GSTK1 (Glutathione S-transferase kappa), Gallus gallus

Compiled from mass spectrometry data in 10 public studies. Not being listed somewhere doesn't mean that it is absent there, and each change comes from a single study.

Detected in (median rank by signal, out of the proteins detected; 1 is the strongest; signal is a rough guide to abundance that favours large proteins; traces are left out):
liver | no. 430 of 3300 (2 studies, 370 to 480)
breast muscle | no. 260 of 400 (1 study)
brain | no. 1500 of 6300 (1 study)
midbrain | no. 1500 of 5800 (1 study)
DT40 cells | no. 2300 of 5100 (2 studies, 2200 to 2500)
chondrogenic micromass culture | no. 2700 of 5900 (1 study)
bursa of Fabricius (Gallus gallus with Reticuloendotheliosis virus) | no. 3500 of 5600 (1 study)

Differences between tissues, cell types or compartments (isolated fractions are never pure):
migrasomes (trypsin) vs cell body, in Gallus gallus embryo cells: 1.8× higher (n=2)